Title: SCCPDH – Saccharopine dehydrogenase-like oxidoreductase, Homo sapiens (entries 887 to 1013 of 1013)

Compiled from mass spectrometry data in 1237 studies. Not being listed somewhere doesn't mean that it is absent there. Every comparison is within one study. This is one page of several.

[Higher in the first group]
  human ReNcell neural stem cells differentiated into neurons | day 18 vs day 0 of neuronal induction, 2D culture | 2.1× (n=2)
  human ReNcell neural stem cells differentiated into neurons | day 8 vs day 0 of neuronal induction, 3D culture | 2× (n=2)
  human ReNcell neural stem cells differentiated into neurons | day 18 vs day 0 of neuronal induction, 3D culture | 2.4× (n=2)
  in vitro differentiated human SGBS adipocytes | rosiglitazone vs DMSO (8 days) | 1.8× (n=3)
  in vitro differentiated human SGBS adipocytes | 10 µM TBBPS vs DMSO (8 days) | 1.7× (n=4)
  in vitro differentiated human SGBS adipocytes | 10 µM TCBPS vs DMSO (8 days) | 1.5× (n=4)
  human SH-SY5Y neuroblastoma cells | FT671 vs DMSO, undifferentiated | 1.5× (n=3)
  human SH-SY5Y neuroblastoma cells | retinoic acid in 10% FBS for 6 days vs undifferentiated | 2.9× (n=3)
  human SH-SY5Y neuroblastoma cells | retinoic acid then retinoic acid plus TPA in 10% FBS for 6 days vs undifferentiated | 2× (n=3)
  human SH-SY5Y neuroblastoma cells | retinoic acid in 3% FBS for 6 days vs undifferentiated | 2.4× (n=3)
  human SH-SY5Y neuroblastoma cells | retinoic acid then retinoic acid plus TPA in 3% FBS for 6 days vs undifferentiated | 1.5× (n=3)
  full-thickness skin biopsies from leg wounds of healthy older adults | 2 days after wounding vs 1 day after wounding | 1.5× (n=14)
  human pluripotent stem cells differentiating into cerebral organoids | 4 days vs 0 min of differentiation | 1.4× (n=4)
  human pluripotent stem cells differentiating into cerebral organoids | 8 days vs 0 min of differentiation | 2.1× (n=4)
  human SU-DHL-6 diffuse large B cell lymphoma cells | DOT1L inhibitor plus EZH2 inhibitor vs DMSO | 1.7× (n=4)
  patient-derived SU-DIPGXIII diffuse midline glioma cells | FB23-2 (8 µM, 24 h) vs DMSO | 2.5× (n=3)
  human SW620 colorectal cancer cells | oxaliplatin vs untreated, both with OGT knockdown | 2.9× (n=3)
  PMA-differentiated human THP-1 macrophages | MVA infection (12 h) vs mock-infected (12 h) | 1.3× (n=2)
  human naive pluripotent stem cells differentiated in 2D culture toward trophectoderm | 2% DMSO vs N2B27 medium without DMSO | 2.7×
  human U1 promonocytic cells latently infected with HIV-1 | DON vs untreated | 1.4× (n=3)
  human U1 promonocytic cells latently infected with HIV-1 | DON plus prostratin vs untreated | 1.4× (n=3)
  human U937 promonocytic cells | DON vs untreated | 1.6× (n=3)
  human U937 promonocytic cells | DON plus prostratin vs untreated | 1.5× (n=3)
  tissue-engineered human veins | reconditioning with whole blood vs decellularized | 1.6× (n=15)

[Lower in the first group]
  human A1847 ovarian cancer cells | thalidomide-degrader-resistant vs parental | 2.2× (n=4)
  chromatin fraction of human BLaER1 cells | 24 h after induction vs uninduced, both DMSO vehicle | 1.6× (n=3)
  large extracellular vesicles isolated from blood plasma of healthy adults | 7 days storage vs immediate processing, citrate tube | 5.6× (n=3)
  human BT-549 breast cancer cells vs human MCF-10A breast epithelial cells | BT-549 triple-negative breast cancer cells vs non-tumorigenic MCF-10A cells | 1.7× (n=9)
  colorectal carcinoma tissue vs colorectal adenoma tissue | colorectal cancer vs adenoma | 1.7× (n=30)
  human CRL-1620 brain cancer cells | Plasmax vs DMEM culture medium | 1.7× (n=3)
  cultured human cells | FBL knockdown vs scrambled control, 96 h | 1.3× (n=3)
  embryoid bodies differentiated from human HS980 embryonic stem cells vs human HS980 embryonic stem cells | embryoid body differentiation vs undifferentiated stem cells | 1.5× (n=3)
  pan-cytokeratin-positive keratinocytes laser-microdissected from FFPE skin biopsies of people | DRESS vs healthy skin | 1.5× (n=5)
  human Hep3B hepatoma cells with endogenous PNPLA3 (HiBiT-tagged) | PNPLA3-I148M vs wild-type PNPLA3, both treated with oleic acid for 16 h | 1.3× (n=8)
  immature hepatocytes (day 16 of differentiation) derived from human embryonic stem cells | HNF4A DNA-binding domain deletion vs wild type, at day 16 | 1.9× (n=4)
  human HT-29 colorectal adenocarcinoma cells | 25 µM mitragynine (24 h) vs DMSO vehicle | 2× (n=5)
  human HT-29 colorectal adenocarcinoma cells | 50 µM mitragynine (24 h) vs DMSO vehicle | 2.2× (n=5)
  human H9 embryonic stem cell-derived induced neurons at day 12 of differentiation | FAM134C-GFP rescue vs double knockout without rescue | 1.4× (n=3)
  human induced pluripotent stem cells 201B7 vs human dermal fibroblasts HDF1388 in culture | iPSC 201B7 vs parental dermal fibroblasts | 2.3× (n=3)
  laser-microdissected inner epidermis (excluding stratum corneum) of human skin biopsies | lesional vs non-lesional skin of psoriasis patients | 1.9× (n=8)
  laser-microdissected inner epidermis (excluding stratum corneum) of human skin biopsies | lesional psoriasis skin vs healthy control skin | 1.9× (n=8)
  intestinal biopsies (ileum or colon) from newly diagnosed, treatment-naive patients and healthy controls | Crohn's disease vs healthy control | 1.9× (n=67)
  human induced pluripotent stem cells differentiated into keratinocytes in culture | passage 0 vs day 17 of differentiation | 1.9× (n=5)
  left ventricular myocardial tissue of human adults | aortic valve stenosis vs mitral valve regurgitation | 1.9× (n=17)
  primary non-small cell lung tumours from patients | squamous cell carcinoma vs adenocarcinoma | 1.7× (n=24)
  human MDA-MB-231 triple-negative breast cancer cells | cisplatin-resistant vs cisplatin-sensitive | 5.8× (n=3)
  human MHH-ES-1 Ewing sarcoma cells with doxycycline-inducible EWSR1-FLI1 shRNA | doxycycline-induced EWSR1-FLI1 knockdown vs untreated | 1.6× (n=3)
  human RWPE-1 benign prostate epithelial cells | KSFM vs MEM culture medium in RWPE-1 cells | 1.6× (n=3)
  human SW620 colorectal adenocarcinoma cells vs human SW480 colorectal adenocarcinoma cells | SW620 vs SW480 cells | 1.3× (n=3)
  human WERI-RB1 retinoblastoma cells | etoposide-resistant WERI-ETOR vs parental WERI-RB1 | 1.7× (n=5)

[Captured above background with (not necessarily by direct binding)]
  anti-HA pull-downs from human A375 melanoma cells | HA-EDEM2 pull-down vs empty vector pull-down | 7.9× (n=3)
  anti-HA pull-downs from human A549 cells expressing HA-tagged viral proteins | HA-SARS-CoV ORF9b pull-down vs control pull-down | 4.9× (n=4)
  anti-V5 pull-downs from human A549 cells expressing doxycycline-induced V5-tagged proteins | V5-MSR1 pull-down vs V5-EGFP pull-down, both after IFNα | quantified only in MSR1 IFN (n=3)
  anti-HA immunoprecipitates from human ARPE19 cells with doxycycline-inducible CLN3-HA | CLN3-HA pull-down in complete medium vs control pull-down | quantified only in CLN3 basal (n=3)
  anti-HA immunoprecipitates from human ARPE19 cells with doxycycline-inducible CLN3-HA | CLN3-HA pull-down under starvation vs control pull-down | quantified only in CLN3 starved (n=3)
  surface-biotinylated proteins from immortalized human astrocyte cell line | biotin-labelled surface pull-down vs no-biotin control | quantified only in Astro biotin (n=3)
  streptavidin-enriched cross-linked proteins from doxycycline-inducible human CFBE41o- bronchial epithelial cells expressing F508del CFTR | VU439 probe vs vehicle (DMSO) | 8.1× (n=4)
  streptavidin-enriched cross-linked proteins from doxycycline-inducible human CFBE41o- bronchial epithelial cells expressing F508del CFTR | VU439 probe alone vs VU439 probe with excess VX-445 competitor | 3.1× (n=4)
  neutravidin pull-downs of clicked probe-labeled proteins from human epithelial cancer cells | x-alk-IAA probe with UV vs DMSO vehicle | quantified only in x-alk-IAA UV (n=4)
  neutravidin pull-downs of clicked probe-labeled proteins from human epithelial cancer cells | x-alk-IAA probe with UV vs without UV | 12× (n=4)
  neutravidin pull-downs of clicked probe-labeled proteins from human epithelial cancer cells | x-alk-TA probe with UV vs without UV | 7× (n=4)
  anti-FLAG pull-downs from human HEK Flp-In T-REx 293 cells | C-terminally FLAG-HA-tagged FAM98A pull-down vs parental cells without construct | 12× (n=3)
  anti-V5 nanobody pull-downs from Toxoplasma gondii ME49-infected human foreskin fibroblasts | V5-MOSPD2 pull-down vs untagged control pull-down | quantified only in V5-MOSPD2 bait (n=2)
  anti-FLAG pull-downs of mitochondria from human HEK293 Flp-In T-REx cells | FLAG-TOM20 pull-down vs control pull-down | 9× (n=4)
  anti-GFP BiCAP pull-downs from human HEK293T cells co-expressing V1 and V2 constructs | FAM134B BiCAP pull-down vs control vector pull-down | 3× (n=3)
  anti-GFP BiCAP pull-downs from human HEK293T cells co-expressing V1 and V2 constructs | FAM134B BiCAP pull-down vs control vector pull-down, both with Torin 1 | 5.6× (n=3)
  anti-FLAG pull-downs from human HEK293T cells co-expressing PLD3 and FICD | PLD3-FLAG pull-down vs untagged PLD3 control | quantified only in PLD3-FLAG bait (n=3)
  anti-FLAG pull-downs from human HEK293T cells co-expressing FICD and PLD3 | FICD-FLAG pull-down vs untagged FICD control | quantified only in FICD-FLAG bait (n=3)
  anti-FLAG pull-downs from mitochondria of human HEK293T cells | TOMM22-FLAG pull-down vs empty vector control | 12× (n=3)
  anti-FLAG pull-downs from mitochondria of human HEK293T cells | TOMM22-FLAG pull-down vs empty vector pull-down | 7.8× (n=4)
  anti-FLAG pull-downs from mitochondria of human HEK293T cells | TOMM22-FLAG pull-down vs empty vector pull-down, both after tBu-PhoX crosslinking | 9.8× (n=5)
  streptavidin pull-downs of biotinylated proteins from human HEK293 T-REx cells expressing miniTurboID-V5 | PRICKLE3 miniTurboID vs miniTurboID alone | 3.5× (n=5)
  anti-V5 immunoprecipitates from human HK-2 cells overexpressing FRMD3-V5 vs anti-V5 immunoprecipitates from human HK-2 cells transduced with empty vector | FRMD3-V5 anti-V5 pull-down vs empty vector anti-V5 pull-down | quantified only in FRMD3-V5 IP (n=3)
  photo-affinity probe pull-downs from human HL-60 cells | probe OXS008450 (5 uM) pull-down vs DMSO vehicle | quantified only in Probe (n=3)
  anti-His magnetic bead pull-downs from lysates of human Huh7 cells | His-VHHp62 pull-down vs beads without VHHp62 | 2.3× (n=3)
  vioprolide A photoprobe pull-downs from human Jurkat cells | 2 µM vioprolide A photoprobe pull-down vs DMSO | 2.2× (n=3)
  probe-labelled proteins enriched by NeutrAvidin pull-down from human Jurkat cells | probe 5b (2 µM, 1 h) vs DMSO | 4.4× (n=3)
  streptavidin pull-downs of cell-surface proximity-labelled human MEL562 melanoma cells | TLR7 probe vs IgG control | 5.9× (n=3)
  streptavidin pull-downs of biotinylated proteins from human MRC-5/hTERT lung fibroblasts expressing TurboID fusions | STAT1-TurboID vs TurboID-GFP, both with IFN-α2 for 20 min | quantified only in STAT1 20 min (n=3)
  XO44 probe pull-downs from human MV4-11 cells | 1 µM XO44 probe vs no probe (DMSO only) | 5.1× (n=2)
  streptavidin pull-downs from human cells with doxycycline-induced NRAS Q61R expression after 14 days of senescence induction | 673A-Ald probe pull-down vs DMSO no-probe control | 2.6× (n=4)
  streptavidin pull-downs from human cells with doxycycline-induced NRAS Q61R expression after 14 days of senescence induction | 673A-MA probe pull-down vs DMSO no-probe control | 6.8× (n=4)
  anti-HA pull-downs from human SH-SY5Y neuroblastoma cell lysates | HA-Ub-PA probe pull-down vs no-probe control | 2.8× (n=2)
  streptavidin-enriched proteins from human SJSA-1 cells photo-crosslinked with clickable probes | probe 1 vs Navtemadlin alone without probe | quantified only in Probe 1 (n=4)
  streptavidin-enriched proteins from human SJSA-1 cells photo-crosslinked with clickable probes | probe 2 vs Navtemadlin alone without probe | quantified only in Probe 2 (n=4)
  biotin-azide Neutravidin pull-downs of photo-crosslinked probe-labelled proteins from human SJSA-1 cells | OB-b3 probe (1 µM) vs null probe (20 µM) | quantified only in OB-b3 probe (n=4)
  biotin-azide Neutravidin pull-downs of photo-crosslinked probe-labelled proteins from human SJSA-1 cells | OP-1 probe (10 µM) vs null probe (20 µM) | quantified only in OP-1 probe (n=4)
  biotin-azide Neutravidin pull-downs of photo-crosslinked probe-labelled proteins from human SJSA-1 cells | PP-2 probe (5 µM) vs null probe (20 µM) | quantified only in PP-2 probe (n=4)
  streptavidin-type (NeutrAvidin) enrichment of probe-labelled proteins from human SJSA-1 cells | OB-b3 probe vs parent compound OB-b alone | quantified only in probe (n=4)
  biotin-neutravidin enrichments of photo-crosslinked, clicked proteins from human SJSA-1 osteosarcoma cells | probe PP-2 vs parent compound without probe | quantified only in probe (n=4)
  APEX2 proximity-labelling streptavidin pull-downs from human U2OS Flp-In T-REx cells expressing mitochondria-anchored FRB-FIS1 | APEX2-ULK1-K46I vs APEX2 alone, both tethered to mitochondria | 4.1× (n=3)
  surface-biotinylated proteins from human U-87 MG glioblastoma cells | biotin-labelled surface pull-down vs no-biotin control | quantified only in U87 biotin (n=3)

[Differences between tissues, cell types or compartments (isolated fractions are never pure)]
  Homo sapiens | embryonal carcinoma cells vs foreskin fibroblasts | quantified only in Fibroblasts (n=3)
  Homo sapiens | primary adipocytes vs stromal vascular fraction | 1.7× higher (n=7)
  extracellular vesicles isolated by density gradient from postmortem brain tissue of individuals with Alzheimer's disease | density fraction 7 (mitochondria-enriched EVs) vs fraction 4 (endo-lysosomal-enriched EVs) | 3.4× higher (n=8)
  extracellular vesicles isolated by density gradient from postmortem brain tissue of individuals with Alzheimer's disease | density fraction 8 vs fraction 1 | 9.1× higher (n=5)
  Homo sapiens CD4+ T cells | membrane/organelle fraction vs cytosol, resting cells | 4.9× higher (n=3)
  Homo sapiens | cultured fibroblasts vs cultured keratinocytes | 4× higher (n=5)
  Homo sapiens | embryonic stem cells vs foreskin fibroblasts | 2.1× lower (n=3)
  laser-microdissected epithelial cells from human fallopian tube lesions and high-grade serous carcinoma | FOXJ1-positive vs FOXJ1-negative epithelium | 1.9× higher (n=25)
  Homo sapiens | fibroblasts vs embryonic stem cells | 3.2× higher (n=3)
  Homo sapiens | fibroblasts vs iPSCs | 2× higher (n=3)
  Homo sapiens | foreskin fibroblasts vs H9 embryonic stem cells | 1.5× higher (n=3)
  Homo sapiens | foreskin fibroblasts vs HS980 embryonic stem cells | 2× higher (n=3)
  Homo sapiens foreskin fibroblasts | nuclear vs cytoplasmic fraction, mock-infected | 3.6× lower (n=3)
  Homo sapiens | tumor cell regions vs cancer-associated fibroblast regions | 8.9× higher (n=3)
  Homo sapiens | HCT116 vs HCT15 cells, both with BSA vehicle | quantified only in HCT15 BSA (n=6)
  human HEK293T cells expressing cleavable epitope-tagged REEP5 | microsomes vs cell lysate | 1.6× higher (n=3)
  Homo sapiens | hepatic stellate cells vs hepatocytes | 15× lower (n=3)
  Homo sapiens | HUVECs vs iPSCs | 2.4× higher (n=3)
  Homo sapiens | hiPS cells vs HEK293 cells, both carrying inducible KRAB-dCas9 | 2.1× lower (n=3)
  Homo sapiens | KURAMOCHI vs OVSAHO cells | 2× lower (n=6)
  Homo sapiens | KURAMOCHI vs NIHOVCAR3 cells | 2.8× higher (n=6)
  Homo sapiens | liver sinusoidal endothelial cells vs hepatocytes | 50× lower (n=3)
  Homo sapiens | MCF-7 vs HEK293 cells | 5.7× higher (n=3)
  extracellular vesicles from human MDA-MB-231 breast cancer cells | MoVes vs small EVs | 6.5× higher (n=3)
  Homo sapiens | monocytes vs CD8+ T cells | 3.3× higher (n=4)
  Homo sapiens | islets vs exocrine tissue, non-pregnant | 1.5× higher (n=6)
  Homo sapiens | stroma vs tumor epithelium | 3.7× lower (n=15)
  Homo sapiens trophectoderm stem cells | extruded nanovesicles vs whole cell lysate | 2.7× higher (n=5)
  Homo sapiens trophectoderm stem cells | extracellular vesicles vs whole cell lysate | 2.8× lower (n=6)
  Homo sapiens | visceral vs subcutaneous adipose tissue | 1.5× lower (n=32)
  Homo sapiens | whole adipose tissue vs stromal vascular fraction | 1.8× higher (n=7)

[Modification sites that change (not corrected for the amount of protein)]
  K220 ubiquitylation (GlyGly on lysine) (Q8NBX0): left atrial appendage tissue of patients undergoing cardiac valve surgery | atrial fibrillation vs sinus rhythm | 2.1× higher (n=3)
  K220 GlyGly(K) remnant of ubiquitin and ISG15 conjugation (Q8NBX0): lipid droplets isolated from oleic acid-treated, Mycobacterium tuberculosis-infected human THP-1 macrophages | ISG15 knockdown vs control | 6.4× higher (n=3)
  K407 GlyGly(K) remnant of ubiquitin and ISG15 conjugation (Q8NBX0): lipid droplets isolated from oleic acid-treated, Mycobacterium tuberculosis-infected human THP-1 macrophages | ISG15 knockdown vs control | 3.2× higher (n=3)
  S254 phosphorylation (Q8NBX0): human cardiac myocytes (HCM) in culture | 10% serum (10 min) vs untreated | 1.8× higher (n=4)